# Gluconate permease, putative (SAOUHSC_02806), Staphylococcus aureus

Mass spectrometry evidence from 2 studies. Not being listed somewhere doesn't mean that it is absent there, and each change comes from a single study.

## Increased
• monensin-resistant mutant 1 vs susceptible parent strain — Staphylococcus aureus USA300 JE2 strains grown in Mueller-Hinton broth — 1.7-fold (n=2)
• monensin-resistant mutant 2 vs susceptible parent strain — Staphylococcus aureus USA300 JE2 strains grown in Mueller-Hinton broth — 2.3-fold (n=2)
• monensin-resistant mutant 3 vs susceptible parent strain — Staphylococcus aureus USA300 JE2 strains grown in Mueller-Hinton broth — 1.3-fold (n=2)
• monensin-resistant mutant 4 vs susceptible parent strain — Staphylococcus aureus USA300 JE2 strains grown in Mueller-Hinton broth — 1.7-fold (n=2)
• TiO2 nanotube surface vs plain 3D-printed titanium surface — Staphylococcus aureus NCTC 8325 bacteria adhered to 3D-printed Ti-6Al-4V ELI surfaces for 8 h — 1.8-fold (n=3)